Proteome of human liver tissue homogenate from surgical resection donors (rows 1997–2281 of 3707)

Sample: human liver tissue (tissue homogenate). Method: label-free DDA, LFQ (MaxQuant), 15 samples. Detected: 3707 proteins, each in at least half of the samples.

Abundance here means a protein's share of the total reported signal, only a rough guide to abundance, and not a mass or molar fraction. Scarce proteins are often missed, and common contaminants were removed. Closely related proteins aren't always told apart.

| Rank | Gene | Protein name | Abundance (ppm) |
| --- | --- | --- | --- |
| 1997 | RMDN1 | Regulator of microtubule dynamics protein 1 | 27 |
| 1998 | BUB3 | Mitotic checkpoint protein BUB3 | 27 |
| 1999 | ACBD3 | Golgi resident protein GCP60 | 27 |
| 2000 | COQ8A | Atypical kinase COQ8A, mitochondrial | 27 |
| 2001 | IGKV1-5 | Immunoglobulin kappa variable 1-5 | 27 |
| 2002 | SNRPE | Small nuclear ribonucleoprotein E | 27 |
| 2003 | RALA | Ras-related protein Ral-A | 27 |
| 2004 | NDUFC2/NDUFC2-KCTD14 | NADH dehydrogenase [ubiquinone] 1 subunit C2 | 27 |
| 2005 | NFS1 | Cysteine desulfurase | 27 |
| 2006 | SLC2A1 | Solute carrier family 2, facilitated glucose transporter member 1 | 26 |
| 2007 | TBC1D9B | TBC1 domain family member 9B | 26 |
| 2008 | EMC1 | ER membrane protein complex subunit 1 | 26 |
| 2009 | LSM7 | U6 snRNA-associated Sm-like protein LSm7 | 26 |
| 2010 | ACOT12 | Acetyl-coenzyme A thioesterase | 26 |
| 2011 | PDXDC1 | Pyridoxal-dependent decarboxylase domain-containing protein 1 | 26 |
| 2012 | UBE2K | Ubiquitin-conjugating enzyme E2 K | 26 |
| 2013 | KPNA3 | Importin subunit alpha-4 | 26 |
| 2014 | EFHD2 | EF-hand domain-containing protein D2 | 26 |
| 2015 | TMSB10 | Thymosin beta-10 | 26 |
| 2016 | RSL1D1 | Ribosomal L1 domain-containing protein 1 | 26 |
| 2017 | DRG1 | Developmentally-regulated GTP-binding protein 1 | 26 |
| 2018 | PEF1 | Peflin | 26 |
| 2019 | EMD | Emerin | 26 |
| 2020 | SMC1A | Structural maintenance of chromosomes protein 1A | 26 |
| 2021 | ACSL3 | Fatty acid CoA ligase Acsl3 | 26 |
| 2022 | ARRB1 | Beta-arrestin-1 | 26 |
| 2023 | SERPINA4 | Kallistatin | 26 |
| 2024 | EPN1 | Epsin-1 | 26 |
| 2025 | BROX | BRO1 domain-containing protein BROX | 26 |
| 2026 | CAPN5 | Calpain-5 | 26 |
| 2027 | MMP9 | Matrix metalloproteinase-9 | 26 |
| 2028 | HMOX2 | Heme oxygenase 2 | 26 |
| 2029 | DDX5 | Probable ATP-dependent RNA helicase DDX5 | 26 |
| 2030 | ABHD16A | Phosphatidylserine lipase ABHD16A | 26 |
| 2031 | PPP1CB | Serine/threonine-protein phosphatase PP1-beta catalytic subunit | 26 |
| 2032 | DNAJC3 | DnaJ homolog subfamily C member 3 | 26 |
| 2033 | PROS1 | Vitamin K-dependent protein S | 26 |
| 2034 | FCGRT | IgG receptor FcRn large subunit p51 | 26 |
| 2035 | AKAP12 | A-kinase anchor protein 12 | 26 |
| 2036 | GJB1 | Gap junction beta-1 protein | 26 |
| 2037 | TMEM120A | Transmembrane protein 120A | 26 |
| 2038 | UBA7 | Ubiquitin-like modifier-activating enzyme 7 | 25 |
| 2039 | SARS2 | Serine--tRNA ligase, mitochondrial | 25 |
| 2040 | TPM2 | Tropomyosin beta chain | 25 |
| 2041 | BIN1 | Myc box-dependent-interacting protein 1 | 25 |
| 2042 | ATOX1 | Copper transport protein ATOX1 | 25 |
| 2043 | SLC22A9 | Organic anion transporter 7 | 25 |
| 2044 | VKORC1L1 | Vitamin K epoxide reductase complex subunit 1-like protein 1 | 25 |
| 2045 | DDX46 | Probable ATP-dependent RNA helicase DDX46 | 25 |
| 2046 | M6PR | Cation-dependent mannose-6-phosphate receptor | 25 |
| 2047 | UBE4A | Ubiquitin conjugation factor E4 A | 25 |
| 2048 | HSD17B7 | 3-keto-steroid reductase/17-beta-hydroxysteroid dehydrogenase 7 | 25 |
| 2049 | OSTC | Oligosaccharyltransferase complex subunit OSTC | 25 |
| 2050 | RELA | Transcription factor p65 | 25 |
| 2051 | SLC39A7 | Zinc transporter SLC39A7 | 25 |
| 2052 | PGLYRP2 | N-acetylmuramoyl-L-alanine amidase | 25 |
| 2053 | GOLT1B | Vesicle transport protein GOT1B | 25 |
| 2054 | SCAMP2 | Secretory carrier-associated membrane protein 2 | 25 |
| 2055 | GIMAP4 | GTPase IMAP family member 4 | 25 |
| 2056 | PRCP | Lysosomal Pro-X carboxypeptidase | 25 |
| 2057 | SLC39A14 | Metal cation symporter ZIP14 | 25 |
| 2058 | RAB5B | Ras-related protein Rab-5B | 25 |
| 2059 | SRD5A2 | 3-oxo-5-alpha-steroid 4-dehydrogenase 2 | 25 |
| 2060 | CHMP4B | Charged multivesicular body protein 4b | 25 |
| 2061 | ZMPSTE24 | CAAX prenyl protease 1 homolog | 25 |
| 2062 | CHCHD6 | MICOS complex subunit MIC25 | 25 |
| 2063 | OS9 | Protein OS-9 | 25 |
| 2064 | ADSS1 | Adenylosuccinate synthetase isozyme 1 | 24 |
| 2065 | EIF2B4 | Translation initiation factor eIF2B subunit delta | 24 |
| 2066 | FKBP11 | Peptidyl-prolyl cis-trans isomerase FKBP11 | 24 |
| 2067 | ACAD10 | Acyl-CoA dehydrogenase family member 10 | 24 |
| 2068 | NID2 | Nidogen-2 | 24 |
| 2069 | BAX | Apoptosis regulator BAX | 24 |
| 2070 | USP47 | Ubiquitin carboxyl-terminal hydrolase 47 | 24 |
| 2071 | LGALS3 | Galectin-3 | 24 |
| 2072 | TOMM40 | Mitochondrial import receptor subunit TOM40 homolog | 24 |
| 2073 | GHDC | GH3 domain-containing protein | 24 |
| 2074 | THBS1 | Thrombospondin-1 | 24 |
| 2075 | MT-ND4 | NADH-ubiquinone oxidoreductase chain 4 | 24 |
| 2076 | C8B | Complement component C8 beta chain | 24 |
| 2077 | SCYL1 | N-terminal kinase-like protein | 24 |
| 2078 | ANP32B | Acidic leucine-rich nuclear phosphoprotein 32 family member B | 24 |
| 2079 | TM9SF3 | Transmembrane 9 superfamily member 3 | 24 |
| 2080 | RNF170 | E3 ubiquitin-protein ligase RNF170 | 24 |
| 2081 | NAP1L4 | Nucleosome assembly protein 1-like 4 | 24 |
| 2082 | ABCC3 | ATP-binding cassette sub-family C member 3 | 24 |
| 2083 | LANCL1 | Glutathione S-transferase LANCL1 | 24 |
| 2084 | SLC26A1 | Sulfate anion transporter 1 | 24 |
| 2085 | CHMP5 | Charged multivesicular body protein 5 | 24 |
| 2086 | DARS2 | Aspartate--tRNA ligase, mitochondrial | 24 |
| 2087 | DKC1 | H/ACA ribonucleoprotein complex subunit DKC1 | 24 |
| 2088 | FARSA | Phenylalanine--tRNA ligase alpha subunit | 24 |
| 2089 | MT-ND1 | NADH-ubiquinone oxidoreductase chain 1 | 24 |
| 2090 | TMED1 | Transmembrane emp24 domain-containing protein 1 | 24 |
| 2091 | NDUFS6 | NADH dehydrogenase [ubiquinone] iron-sulfur protein 6, mitochondrial | 24 |
| 2092 | SEC16A | Protein transport protein Sec16A | 24 |
| 2093 | BLVRA | Biliverdin reductase A | 24 |
| 2094 | CDC42BPB | Serine/threonine-protein kinase MRCK beta | 24 |
| 2095 | LZIC | Protein LZIC | 23 |
| 2096 | NT5E | 5'-nucleotidase | 23 |
| 2097 | FKBP8 | Peptidyl-prolyl cis-trans isomerase FKBP8 | 23 |
| 2098 | SRP9 | Signal recognition particle 9 kDa protein | 23 |
| 2099 | GCLM | Glutamate--cysteine ligase regulatory subunit | 23 |
| 2100 | SNCA | Alpha-synuclein | 23 |
| 2101 | OPA3 | Optic atrophy 3 protein | 23 |
| 2102 | ACYP2 | Acylphosphatase-2 | 23 |
| 2103 | VAC14 | Protein VAC14 homolog | 23 |
| 2104 | UQCRH/UQCRHL | Cytochrome b-c1 complex subunit 6, mitochondrial | 23 |
| 2105 | UTRN | Utrophin | 23 |
| 2106 | CHMP2A | Charged multivesicular body protein 2a | 23 |
| 2107 | RHOT2 | Mitochondrial Rho GTPase 2 | 23 |
| 2108 | APOL3 | Apolipoprotein L3 | 23 |
| 2109 | ATPAF2 | ATP synthase mitochondrial F1 complex assembly factor 2 | 23 |
| 2110 | RBM8A | RNA-binding protein 8A | 23 |
| 2111 | RRAS2 | Ras-related protein R-Ras2 | 23 |
| 2112 | AKR1B10 | Aldo-keto reductase family 1 member B10 | 23 |
| 2113 | CPSF6 | Cleavage and polyadenylation specificity factor subunit 6 | 23 |
| 2114 | USP7 | Ubiquitin carboxyl-terminal hydrolase 7 | 23 |
| 2115 | CTSS | Cathepsin S | 23 |
| 2116 | TJP1 | Tight junction protein 1 | 23 |
| 2117 | FN3KRP | Ketosamine-3-kinase | 23 |
| 2118 | MIX23 | Protein MIX23 | 23 |
| 2119 | MAIP1 | m-AAA protease-interacting protein 1, mitochondrial | 23 |
| 2120 | GNA13 | Guanine nucleotide-binding protein subunit alpha-13 | 23 |
| 2121 | VPS52 | Vacuolar protein sorting-associated protein 52 homolog | 23 |
| 2122 | CAMP | Cathelicidin antimicrobial peptide | 23 |
| 2123 | JCHAIN | Immunoglobulin J chain | 22 |
| 2124 | GMDS | GDP-mannose 4,6 dehydratase | 22 |
| 2125 | SPATS2L | SPATS2-like protein | 22 |
| 2126 | HNRNPUL1 | Heterogeneous nuclear ribonucleoprotein U-like protein 1 | 22 |
| 2127 | SNX9 | Sorting nexin-9 | 22 |
| 2128 | DCUN1D1 | DCN1-like protein 1 | 22 |
| 2129 | STAT2 | Signal transducer and activator of transcription 2 | 22 |
| 2130 | CHCHD4 | Mitochondrial intermembrane space import and assembly protein 40 | 22 |
| 2131 | PLAA | Phospholipase A-2-activating protein | 22 |
| 2132 | CAPG | Macrophage-capping protein | 22 |
| 2133 | NUP210 | Nuclear pore membrane glycoprotein 210 | 22 |
| 2134 | CDC5L | Cell division cycle 5-like protein | 22 |
| 2135 | UBXN1 | UBX domain-containing protein 1 | 22 |
| 2136 | ARSD | Arylsulfatase D | 22 |
| 2137 | EIF3K | Eukaryotic translation initiation factor 3 subunit K | 22 |
| 2138 | ITPRID2 | Protein ITPRID2 | 22 |
| 2139 | DPAGT1 | UDP-N-acetylglucosamine--dolichyl-phosphate N-acetylglucosaminephosphotransferase | 22 |
| 2140 | HSD3B7 | 3 beta-hydroxysteroid dehydrogenase type 7 | 22 |
| 2141 | MGMT | Methylated-DNA--protein-cysteine methyltransferase | 22 |
| 2142 | SIRT5 | NAD-dependent protein deacylase sirtuin-5, mitochondrial | 22 |
| 2143 | IGKV2-30/IGKV2D-30 | Immunoglobulin kappa variable 2-30 | 22 |
| 2144 | KPNA1 | Importin subunit alpha-5 | 22 |
| 2145 | NDUFB3 | NADH dehydrogenase [ubiquinone] 1 beta subcomplex subunit 3 | 22 |
| 2146 | PNKD | Probable thioesterase PNKD | 22 |
| 2147 | SNX6 | Sorting nexin-6 | 22 |
| 2148 | CARS2 | Probable cysteine--tRNA ligase, mitochondrial | 21 |
| 2149 | PTDSS1 | Phosphatidylserine synthase 1 | 21 |
| 2150 | GRB2 | Growth factor receptor-bound protein 2 | 21 |
| 2151 | BCAM | Basal cell adhesion molecule | 21 |
| 2152 | CROT | Peroxisomal carnitine O-octanoyltransferase | 21 |
| 2153 | ARPC5L | Actin-related protein 2/3 complex subunit 5-like protein | 21 |
| 2154 | CPQ | Carboxypeptidase Q | 21 |
| 2155 | VASP | Vasodilator-stimulated phosphoprotein | 21 |
| 2156 | ABCB10 | ATP-binding cassette sub-family B member 10, mitochondrial | 21 |
| 2157 | DMD | Dystrophin | 21 |
| 2158 | NRAS/HRAS | GTPase NRas | 21 |
| 2159 | CTSL | Procathepsin L | 21 |
| 2160 | ITGA9 | Integrin alpha-9 | 21 |
| 2161 | PSPH | Phosphoserine phosphatase | 21 |
| 2162 | CREG1 | Protein CREG1 | 21 |
| 2163 | MYBBP1A | Myb-binding protein 1A | 21 |
| 2164 | GNAI1 | Guanine nucleotide-binding protein G(i) subunit alpha-1 | 21 |
| 2165 | NME3 | Nucleoside diphosphate kinase 3 | 21 |
| 2166 | DNAJC25 | DnaJ homolog subfamily C member 25 | 21 |
| 2167 | RANGAP1 | Ran GTPase-activating protein 1 | 21 |
| 2168 | SULT1A2 | Sulfotransferase 1A2 | 21 |
| 2169 | RALB | Ras-related protein Ral-B | 21 |
| 2170 | SLC35F6 | Solute carrier family 35 member F6 | 21 |
| 2171 | CD82 | CD82 antigen | 21 |
| 2172 | ESYT2 | Extended synaptotagmin-2 | 21 |
| 2173 | CUL5 | Cullin-5 | 21 |
| 2174 | SF1 | Splicing factor 1 | 21 |
| 2175 | IST1 | IST1 homolog | 21 |
| 2176 | MPP1 | 55 kDa erythrocyte membrane protein | 21 |
| 2177 | NMRAL1 | NmrA-like family domain-containing protein 1 | 21 |
| 2178 | FUCA2 | Plasma alpha-L-fucosidase | 21 |
| 2179 | ACMSD | 2-amino-3-carboxymuconate-6-semialdehyde decarboxylase | 21 |
| 2180 | PPP2R2A | Serine/threonine-protein phosphatase 2A 55 kDa regulatory subunit B alpha isoform | 21 |
| 2181 | USP15 | Ubiquitin carboxyl-terminal hydrolase 15 | 21 |
| 2182 | ISG15 | Ubiquitin-like protein ISG15 | 21 |
| 2183 | ICAM1 | Intercellular adhesion molecule 1 | 21 |
| 2184 | MT-CYB | Cytochrome b | 21 |
| 2185 | EIF4G2 | Eukaryotic translation initiation factor 4 gamma 2 | 21 |
| 2186 | DTX3L | E3 ubiquitin-protein ligase DTX3L | 21 |
| 2187 | SPCS1 | Signal peptidase complex subunit 1 | 20 |
| 2188 | GOLGB1 | Golgin subfamily B member 1 | 20 |
| 2189 | SNRPA1 | U2 small nuclear ribonucleoprotein A' | 20 |
| 2190 | SCPEP1 | Retinoid-inducible serine carboxypeptidase | 20 |
| 2191 | GSTT2B/GSTT2 | Glutathione S-transferase theta-2B | 20 |
| 2192 | GALNT2 | Polypeptide N-acetylgalactosaminyltransferase 2 | 20 |
| 2193 | DFFA | DNA fragmentation factor subunit alpha | 20 |
| 2194 | CYBC1 | Cytochrome b-245 chaperone 1 | 20 |
| 2195 | NDUFS5 | NADH dehydrogenase [ubiquinone] iron-sulfur protein 5 | 20 |
| 2196 | CCDC22 | Coiled-coil domain-containing protein 22 | 20 |
| 2197 | PALMD | Palmdelphin | 20 |
| 2198 | KDSR | 3-ketodihydrosphingosine reductase | 20 |
| 2199 | ABHD15 | Protein ABHD15 | 20 |
| 2200 | CYP4F12 | Cytochrome P450 4F12 | 20 |
| 2201 | HLA-B | HLA class I histocompatibility antigen, B alpha chain | 20 |
| 2202 | CDH2 | Cadherin-2 | 20 |
| 2203 | CLPB | Mitochondrial disaggregase | 20 |
| 2204 | SH3BGRL | Adapter SH3BGRL | 20 |
| 2205 | CASK | Peripheral plasma membrane protein CASK | 20 |
| 2206 | RBM39 | RNA-binding protein 39 | 20 |
| 2207 | CORO7 | Coronin-7 | 20 |
| 2208 | CAD | Multifunctional protein CAD | 20 |
| 2209 | C1QC | Complement C1q subcomponent subunit C | 20 |
| 2210 | PARP9 | Protein mono-ADP-ribosyltransferase PARP9 | 20 |
| 2211 | METAP2 | Methionine aminopeptidase 2 | 20 |
| 2212 | GTF2I | General transcription factor II-I | 20 |
| 2213 | S100A13 | Protein S100-A13 | 20 |
| 2214 | ENOSF1 | Mitochondrial enolase superfamily member 1 | 20 |
| 2215 | CDV3 | Protein CDV3 homolog | 20 |
| 2216 | OGFR | Opioid growth factor receptor | 20 |
| 2217 | DHRS2 | Dehydrogenase/reductase SDR family member 2, mitochondrial | 20 |
| 2218 | EPS15 | Epidermal growth factor receptor substrate 15 | 20 |
| 2219 | ABHD11 | sn-1-specific diacylglycerol lipase ABHD11 | 20 |
| 2220 | RPRD1B | Regulation of nuclear pre-mRNA domain-containing protein 1B | 20 |
| 2221 | NUBP2 | Cytosolic Fe-S cluster assembly factor NUBP2 | 20 |
| 2222 | PPP6C | Serine/threonine-protein phosphatase 6 catalytic subunit | 20 |
| 2223 | RAB13 | Ras-related protein Rab-13 | 20 |
| 2224 | TOMM22 | Mitochondrial import receptor subunit TOM22 homolog | 20 |
| 2225 | GNAI3 | Guanine nucleotide-binding protein G(i) subunit alpha-3 | 20 |
| 2226 | CD47 | Leukocyte surface antigen CD47 | 20 |
| 2227 | KIF13B | Kinesin-like protein KIF13B | 20 |
| 2228 | IYD | Iodotyrosine deiodinase 1 | 20 |
| 2229 | MSMO1 | Methylsterol monooxygenase 1 | 20 |
| 2230 | HMGN5 | High mobility group nucleosome-binding domain-containing protein 5 | 20 |
| 2231 | CAMK1 | Calcium/calmodulin-dependent protein kinase type 1 | 20 |
| 2232 | NECAP2 | Adaptin ear-binding coat-associated protein 2 | 19 |
| 2233 | SRSF10 | Serine/arginine-rich splicing factor 10 | 19 |
| 2234 | TRMT10C | tRNA methyltransferase 10 homolog C | 19 |
| 2235 | LIMS2 | LIM and senescent cell antigen-like-containing domain protein 2 | 19 |
| 2236 | MAP1S | Microtubule-associated protein 1S | 19 |
| 2237 | AP3D1 | AP-3 complex subunit delta-1 | 19 |
| 2238 | ATAD1 | Outer mitochondrial transmembrane helix translocase | 19 |
| 2239 | ADPRS | ADP-ribosylhydrolase ARH3 | 19 |
| 2240 | RCC1 | Regulator of chromosome condensation | 19 |
| 2241 | MT-CO1 | Cytochrome c oxidase subunit 1 | 19 |
| 2242 | RAB32 | Ras-related protein Rab-32 | 19 |
| 2243 | SYNE2 | Nesprin-2 | 19 |
| 2244 | UFC1 | Ubiquitin-fold modifier-conjugating enzyme 1 | 19 |
| 2245 | IREB2 | Iron-responsive element-binding protein 2 | 19 |
| 2246 | GNG7 | Guanine nucleotide-binding protein G(I)/G(S)/G(O) subunit gamma-7 | 19 |
| 2247 | NT5C | 5'(3')-deoxyribonucleotidase, cytosolic type | 19 |
| 2248 | C8A | Complement component C8 alpha chain | 19 |
| 2249 | ABCB8 | Mitochondrial potassium channel ATP-binding subunit | 19 |
| 2250 | TAPBP | Tapasin | 19 |
| 2251 | AKAP1 | A-kinase anchor protein 1, mitochondrial | 19 |
| 2252 | RAB3GAP2 | Rab3 GTPase-activating protein non-catalytic subunit | 19 |
| 2253 | FUS | RNA-binding protein FUS | 19 |
| 2254 | F7 | Coagulation factor VII | 19 |
| 2255 | SARNP | SAP domain-containing ribonucleoprotein | 19 |
| 2256 | VSNL1 | Visinin-like protein 1 | 19 |
| 2257 | TNXB |  | 19 |
| 2258 | UNC45A | Protein unc-45 homolog A | 19 |
| 2259 | NFIC | Nuclear factor 1 C-type | 19 |
| 2260 | SCO2 | Protein SCO2 homolog, mitochondrial | 19 |
| 2261 | NARS2 | Asparaginyl-tRNA synthetase | 19 |
| 2262 | CUL1 | Cullin-1 | 19 |
| 2263 | HSPH1 | Heat shock protein 105 kDa | 19 |
| 2264 | NLRX1 | NLR family member X1 | 19 |
| 2265 | TBXAS1 | Thromboxane-A synthase | 19 |
| 2266 | PTRH2 | Peptidyl-tRNA hydrolase 2, mitochondrial | 19 |
| 2267 | HECTD1 | E3 ubiquitin-protein ligase HECTD1 | 19 |
| 2268 | AARS2 | Alanine--tRNA ligase, mitochondrial | 19 |
| 2269 | MPDZ | Multiple PDZ domain protein | 19 |
| 2270 | COPS3 | COP9 signalosome complex subunit 3 | 19 |
| 2271 | CLMN | Calmin | 19 |
| 2272 | WASHC5 | WASH complex subunit 5 | 19 |
| 2273 | TFRC | Transferrin receptor protein 1 | 19 |
| 2274 | PNPLA6 | Patatin-like phospholipase domain-containing protein 6 | 19 |
| 2275 | TLCD4 | TLC domain-containing protein 4 | 19 |
| 2276 | NDUFB7 | NADH dehydrogenase [ubiquinone] 1 beta subcomplex subunit 7 | 19 |
| 2277 | PEA15 | Astrocytic phosphoprotein PEA-15 | 19 |
| 2278 | CEACAM1 | Cell adhesion molecule CEACAM1 | 19 |
| 2279 | VPS25 | Vacuolar protein-sorting-associated protein 25 | 19 |
| 2280 | KLC4 | Kinesin light chain 4 | 18 |
| 2281 | UBA2 | SUMO-activating enzyme subunit 2 | 18 |